== Homo sapiens CDC42BPG (Serine/threonine-protein kinase MRCK gamma) [Q6DT37] ==

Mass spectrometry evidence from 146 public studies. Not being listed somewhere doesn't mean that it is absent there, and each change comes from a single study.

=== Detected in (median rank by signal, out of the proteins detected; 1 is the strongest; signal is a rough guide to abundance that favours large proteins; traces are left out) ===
- bronchial epithelial cells [rank 870 of 4600 (2 studies, 500 to 1200)]
- bronchial epithelial cells (Homo sapiens with Severe acute respiratory syndrome coronavirus 2) [rank 1100 of 5400 (1 study)]
- bronchial epithelial cells (Homo sapiens with Severe acute respiratory syndrome-related coronavirus) [rank 1300 of 5400 (1 study)]
- MCF7 and T47D cells [rank 1600 of 7400 (1 study)]
- organotypic epidermis [rank 1800 of 6700 (1 study)]
- Ishikawa cells [rank 1600 of 5400 (2 studies, 1200 to 2000)]
- Caco-2 cells [rank 1800 of 6000 (2 studies, 320 to 3400)]
- SNU-C5 cells (Homo sapiens with Escherichia coli) [rank 2400 of 9100 (1 study)]
- BT-20 cells [rank 2300 of 8100 (1 study)]
- H9 embryonic stem cells [rank 1700 of 4600 (1 study)]
- SNU-C5 cells [rank 2300 of 8000 (1 study)]
- MDA-MB-468 cells [rank 2000 of 6200 (4 studies, 1700 to 2600)]
- IMR-32 cells [rank 1500 of 3200 (1 study)]
- intestinal epithelial cell monolayers [rank 2000 of 5500 (1 study)]
- NCI-H1568 cells [rank 2300 of 7200 (1 study)]
- MO3.13 cells [rank 1200 of 2000 (1 study)]
- LS180 cells [rank 2900 of 11000 (1 study)]
- BT-474 cells [rank 2200 of 5800 (2 studies, 1900 to 2500)]
- OE19 cells [rank 1700 of 3200 (1 study)]
- OE33 cells [rank 2200 of 5500 (1 study)]
- LS1034 cells [rank 2700 of 7900 (1 study)]
- SCaBER cells [rank 2300 of 5400 (1 study)]
- esophagus [rank 2500 of 5900 (2 studies, 2000 to 3000)]
- tumor interstitial fluid [rank 1600 of 2200 (1 study)]
- prostate cancer cells [rank 3300 of 9600 (1 study)]
- MCF-7 cells [rank 2800 of 6900 (15 studies, middle half 2300 to 3800)]
- RERF-LC-KJ cells [rank 2000 of 3300 (1 study)]
- VCaP cells [rank 3000 of 7100 (1 study)]
- T47D cells [rank 2900 of 6200 (2 studies, 2500 to 3200)]
- cardiac organoids [rank 3000 of 6600 (1 study)]
- A431/CCKBR cells [rank 2200 of 3500 (1 study)]
- DLD-1 cells [rank 2500 of 4600 (5 studies, 1300 to 4500)]
- KM12 cells [rank 3100 of 6700 (1 study)]
- HT-29 cells [rank 3500 of 8300 (2 studies, 2900 to 4000)]
- skeletal muscle [rank 2700 of 5100 (1 study)]
- nasal epithelium ALI culture [rank 2500 of 4300 (1 study)]
- nasal epithelium ALI culture (Homo sapiens with Severe acute respiratory syndrome coronavirus 2) [rank 2500 of 4300 (1 study)]
- enteroids [rank 3100 of 6300 (1 study)]
- patient-derived tumoroids [rank 3200 of 6600 (1 study)]
- HaCaT cells [rank 3400 of 7500 (2 studies, 3300 to 3400)]
- SK-BR-3 cells [rank 3000 of 5700 (2 studies, 2600 to 3300)]
- skin tumor [rank 3200 of 6500 (1 study)]
- skin [rank 2900 of 5200 (1 study)]
- jejunal enteroids [rank 3300 of 6700 (1 study)]
- skin organoid epidermis [rank 3400 of 7100 (1 study)]
- colon goblet cells [rank 3300 of 6800 (1 study)]
- SW480 cells [rank 3800 of 8500 (3 studies, 3100 to 5100)]
- HaCaT cells (Homo sapiens with Human alphaherpesvirus 1) [rank 3400 of 6600 (1 study)]
- embryonic stem cells [rank 3900 of 8900 (1 study)]
- SW1463 cells [rank 3900 of 8600 (1 study)]
- colon organoids [rank 3100 of 5400 (2 studies, 1600 to 4600)]
- K562 cells [rank 3700 of 7400 (4 studies, 1000 to 5900)]
- N/TERT keratinocytes [rank 3000 of 4700 (1 study)]
- EBC-1 cells [rank 3700 of 7100 (1 study)]
- KM12C cells [rank 3600 of 6800 (1 study)]
- low-grade serous ovarian carcinoma cell lines [rank 3300 of 5500 (1 study)]
- OCI-Ly1 cells [rank 4000 of 7900 (1 study)]
- OECM-1 cells [rank 3700 of 6700 (1 study)]
- HCT116 cells [rank 3700 of 6700 (11 studies, middle half 3400 to 4400)]
- prostate cancer organoids [rank 3800 of 7100 (1 study)]
- trophoblast stem cells [rank 3000 of 4400 (1 study)]
- transplanted colon organoids [rank 3800 of 6700 (1 study)]
- MCF10A cells [rank 3900 of 7200 (3 studies, 2500 to 5000)]
- breast tumor [rank 3800 of 6700 (1 study)]
- induced pluripotent stem cells [rank 4300 of 8800 (2 studies, 4200 to 4500)]
- 22Rv1 cells [rank 3700 of 6300 (4 studies, 1300 to 3900)]
- pancreatic islets [rank 3900 of 6900 (1 study)]
- embryoid bodies [rank 4600 of 9500 (1 study)]
- intestinal organoid monolayers (Homo sapiens with microbial community) [rank 3800 of 6300 (1 study)]
- HEK293T cells [rank 4500 of 9100 (2 studies, 4200 to 4800)]
- jejunal enterocytes [rank 3700 of 6200 (1 study)]
- Merkel cell carcinoma xenograft tumor (Homo sapiens with Mus musculus) [rank 4900 of 11000 (1 study)]
- PC-3 cells [rank 3600 of 5800 (2 studies, 2900 to 4400)]
- HCT-15 cells [rank 3800 of 5900 (2 studies, 3100 to 4400)]
- luminal progenitor cells [rank 3800 of 5800 (1 study)]
- NCI-H292 cells [rank 3800 of 6000 (1 study)]
- LNCaP cells [rank 4700 of 8800 (1 study)]
- LS174T cells [rank 3900 of 6000 (1 study)]
- pancreas [rank 4000 of 6200 (1 study)]
- foreskin fibroblasts [rank 4700 of 8800 (1 study)]
- A375 cells [rank 4800 of 9000 (1 study)]
- SW620 cells [rank 4300 of 7200 (1 study)]
- Calu-3 cells (Homo sapiens with Severe acute respiratory syndrome coronavirus 2) [rank 4400 of 7500 (2 studies, 4100 to 4700)]
- TT cells [rank 4700 of 8100 (1 study)]
- colorectal cancer organoids [rank 4200 of 6300 (2 studies, 4000 to 4400)]
- placenta barrier model [rank 4500 of 7000 (1 study)]
- U2OS cells [rank 4400 of 6700 (1 study)]
- KM12SM cells [rank 4600 of 6700 (1 study)]
- H441 cells [rank 5000 of 7700 (2 studies, 4800 to 5200)]
- SU.86.86 cells [rank 5100 of 7900 (1 study)]
- BT-549 cells [rank 4900 of 7000 (1 study)]
- pancreatic neuroendocrine neoplasm [rank 4900 of 7000 (1 study)]
- mesenchymal stem cells [rank 5100 of 7500 (1 study)]
- trophectoderm-like cells [rank 5500 of 8600 (1 study)]
- cultured cancer cells [rank 5500 of 8300 (1 study)]
- Huh7 cells [rank 6400 of 11000 (1 study)]
- head and neck squamous cell carcinoma tumor [rank 5900 of 9200 (1 study)]
- HEK293 cells [rank 6500 of 11000 (1 study)]
- SK-MEL-28 cells [rank 6700 of 11000 (1 study)]
- lymphoma cell lines [rank 6200 of 9100 (1 study)]
- colorectal tumor [rank 6900 of 10000 (1 study)]
- 1321N1 cells [rank 7200 of 11000 (1 study)]

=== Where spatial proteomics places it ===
- nucleus (UniProt gives cytoplasm) [CFBE41o- cells]

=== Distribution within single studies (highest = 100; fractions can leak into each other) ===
- esophagus cancer cell lines 100, prostate cancer cell lines 80, upper aerodigestive tract cancer cell lines 76, stomach cancer cell lines 67, down to thyroid cancer cells 12
- HCC1187 cells 100, SK-BR-3 cells 77, HCC1954 cells 77, MCF7 cells 63, down to BT-549 cells 30
- HCC1419 cells 100, BT-20 cells 84, MCF7 cells 75, T47D cells 69, down to MDA-MB-157 cells 34
- embryoid bodies 100, embryonic stem cells 56, foreskin fibroblasts 42
- TALL-104 cells 100, A3 cells 76, PF-382 cells 66, PEER cells 60, down to COG-LL-394h cells 13

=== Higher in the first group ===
- adrenocortical tumour vs normal adrenal tissue — adrenal gland tissue from children — 1.7× (n=32)
- differentiated cells vs stem cells — differentiated epithelial cells of human colon organoids grown in vitro vs stem cells of human colon organoids grown in vitro — 1.6× (n=3)
- embryoid body differentiation vs undifferentiated stem cells — embryoid bodies differentiated from human HS980 embryonic stem cells vs human HS980 embryonic stem cells — 1.7× (n=3)
- BRG1 knockout after 8 months vs early time point — human HCT116 colorectal cancer cells — 1.5× (n=2)
- day 17 of differentiation vs day 0 — human induced pluripotent stem cells differentiated into keratinocytes in culture — 5.8× (n=5)
- day 17 of differentiation vs day 0 iPSCs — human Ff-I01 iPSCs differentiated into hepatocyte-like cells in 2D culture — 2.3× (n=2)
- STARD7 shRNA knockdown vs control shRNA — human MCF7 breast cancer cells — 1.7× (n=3)
- EZH2 inhibitor vs DMSO — human OCI-Ly18 diffuse large B cell lymphoma cells — 2.1× (n=4)
- DOT1L inhibitor plus EZH2 inhibitor vs DMSO — human OCI-Ly18 diffuse large B cell lymphoma cells — 10× (n=4)
- 2% DMSO vs N2B27 medium without DMSO — human naive pluripotent stem cells differentiated in 2D culture toward trophectoderm — 1.6×

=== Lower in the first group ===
- TNFa-mix vs untreated — human Caco-2 cells — 1.8× (n=6)
- covalent PIN1 inhibitor CL41 vs DMSO — cultured human cells — 1.3× (n=2)
- STIL vs FOXJ1-negative epithelium — laser-microdissected epithelial cells from human fallopian tube lesions and high-grade serous carcinoma — 1.6× (n=8)
- invasive carcinoma vs FOXJ1-negative epithelium — laser-microdissected epithelial cells from human fallopian tube lesions and high-grade serous carcinoma — 1.7× (n=6)
- gefitinib-resistant HCC827/GR vs parental HCC827 — human HCC827 lung adenocarcinoma cells — 1.8× (n=3)
- indisulam (24 h) vs DMSO — human HCT116 cells — 1.6× (n=6)
- miR-34a vs negative control siRNA — human HEK293T cells — 1.4× (n=5)
- Ngn2-induced neurons (18 days) vs hiPSCs — human hiPSC-derived Ngn2-induced neurons vs human hiPSCs — 15× (n=2)
- day 2 vs day 0 of neuronal differentiation — H9 human embryonic stem cells differentiating into induced neurons by NGN2 induction — 1.4× (n=2)
- day 4 vs day 0 of neuronal differentiation — H9 human embryonic stem cells differentiating into induced neurons by NGN2 induction — 3.8× (n=2)
- day 6 vs day 0 of neuronal differentiation — H9 human embryonic stem cells differentiating into induced neurons by NGN2 induction — 9.2× (n=2)
- day 8 vs day 0 of neuronal differentiation — H9 human embryonic stem cells differentiating into induced neurons by NGN2 induction — 9.4× (n=2); this study has 2 more such comparisons
- passage 0 vs day 17 of differentiation — human induced pluripotent stem cells differentiated into keratinocytes in culture — 1.8× (n=5)
- day 3 of neuronal differentiation vs undifferentiated iPSCs — human KOLF2.1J iPSCs differentiated into neurons in culture — quantified only in day 0 (n=5)
- LNCaP prostate cancer cells vs benign RWPE-1 cells, both in MEM — human LNCaP prostate cancer cells vs human RWPE-1 benign prostate epithelial cells — 2× (n=3)
- compound T (48 h) vs DMSO — human LNCaP cells — 1.6× (n=3)
- co-culture with neural progenitor cells vs spheroids alone — human MCF-7 breast cancer cells FACS-sorted from 3D spheroids — 1.6× (n=4)
- IFN-γ (24 h) vs no IFN-γ, both with negative control siRNA — human NCI-H1944 lung adenocarcinoma cells — 1.3× (n=3)
- IFN-γ (48 h) vs no IFN-γ, both with negative control siRNA — human NCI-H1944 lung adenocarcinoma cells — 1.5× (n=3)
- IFN-γ (48 h) vs no IFN-γ, both with PTP4A1 siRNA — human NCI-H1944 lung adenocarcinoma cells — 1.4× (n=3)
- PC3 prostate cancer cells vs benign RWPE-1 cells, both in MEM — human PC3 prostate cancer cells vs human RWPE-1 benign prostate epithelial cells — 2.9× (n=3)
- temozolomide for 6 days vs untreated — human U251 glioblastoma cells under continuous temozolomide treatment — 3× (n=5)

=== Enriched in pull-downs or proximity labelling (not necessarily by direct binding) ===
- CAR-BirA BioID vs control construct — streptavidin pull-downs from human 16HBE bronchial epithelial cells — quantified only in CAR-BirA (n=4)

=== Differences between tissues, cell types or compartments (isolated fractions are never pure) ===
- nucleus vs cytosol, resting cells — Homo sapiens CD4+ T cells — 1.8× lower (n=3)
- membrane/organelle fraction vs cytosol, resting cells — Homo sapiens CD4+ T cells — 2.2× lower (n=3)
- FOXJ1-positive vs FOXJ1-negative epithelium — laser-microdissected epithelial cells from human fallopian tube lesions and high-grade serous carcinoma — 2× higher (n=25)
- foreskin fibroblasts vs HS980 embryonic stem cells — Homo sapiens — 1.3× lower (n=3)

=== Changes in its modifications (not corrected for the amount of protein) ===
- S1462 phosphorylation (Q6DT37): 4 days vs 0 min of differentiation — human pluripotent stem cells differentiating into cerebral organoids — 3.5× lower (n=4)
- S1462 phosphorylation (Q6DT37): 8 days vs 0 min of differentiation — human pluripotent stem cells differentiating into cerebral organoids — 3.4× lower (n=4)
- S1462 phosphorylation (Q6DT37): MRTX1257 (72 h) vs DMSO — human SW837 colorectal cancer cells — 1.4× higher (n=4)
- S1482 phosphorylation (Q6DT37): MRTX1257 (72 h) vs DMSO — human NCI-H358 lung cancer cells — 1.6× higher (n=4)